Title: Saccharomyces cerevisiae MRPL25 Large ribosomal subunit protein mL59

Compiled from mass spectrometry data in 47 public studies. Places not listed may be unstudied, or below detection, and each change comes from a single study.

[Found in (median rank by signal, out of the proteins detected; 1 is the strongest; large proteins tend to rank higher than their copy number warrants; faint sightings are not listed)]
cultured cells	rank 1800 of 3800 (36 studies, middle half 1500 to 2300)

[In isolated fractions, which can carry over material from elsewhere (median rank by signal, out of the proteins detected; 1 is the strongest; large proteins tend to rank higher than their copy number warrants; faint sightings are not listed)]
cultured cells, mitochondria	rank 330 of 2600 (5 studies, 230 to 550)
cultured cells, nucleus	rank 560 of 3300 (1 study)
cultured cells, 3,000 g pellet	rank 1200 of 3900 (1 study)

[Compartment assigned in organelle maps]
mitochondrion	yeast cells

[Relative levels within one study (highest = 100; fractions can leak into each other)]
fractions of cultured cells: 3,000 g pellet 100, 1,000 g pellet 87, 6,000 g pellet 28

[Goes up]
ethanol vs glucose as carbon source, wild type, in Saccharomyces cerevisiae cells: 2.1× (n=4)

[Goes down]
nitrogen limitation (C/N 30) vs carbon limitation, in Saccharomyces cerevisiae chemostat cultures at dilution rate 0.2 per hour: 1.4× (n=2)
nitrogen limitation (C/N 50) vs carbon limitation, in Saccharomyces cerevisiae chemostat cultures at dilution rate 0.2 per hour: 1.8× (n=2)
2 h recovery vs YPE growth, wild type, in Saccharomyces cerevisiae cells: 1.6× (n=3)

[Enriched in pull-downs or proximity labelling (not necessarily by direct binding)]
HA-PUB1 WT pull-down vs background control pull-down, in anti-HA pull-downs from Saccharomyces cerevisiae cell lysates: 8.2× (n=5)
HA-PUB1 mutant N pull-down vs background control pull-down, in anti-HA pull-downs from Saccharomyces cerevisiae cell lysates: 2.8× (n=5)
Prp43-TAP pull-down vs untagged control pull-down, in TAP pull-downs from Saccharomyces cerevisiae BY4741 cells grown in YPD: quantified only in Prp43-TAP (n=4)
FLAG-tagged Jlp2 pull-down vs HA-tagged Jlp2 control, in anti-FLAG pull-downs from Saccharomyces cerevisiae cells: 18× (n=4)
Mic60-PA pull-down vs untagged wild-type control, in Protein A affinity purifications from Saccharomyces cerevisiae mitochondria: 3.7× (n=4)

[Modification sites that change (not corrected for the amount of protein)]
S64 phosphorylation (P23369): nitrogen starvation vs exponential growth, wild type, in Saccharomyces cerevisiae wild-type cells grown in synthetic dextrose complete medium: 9.1× lower (n=6)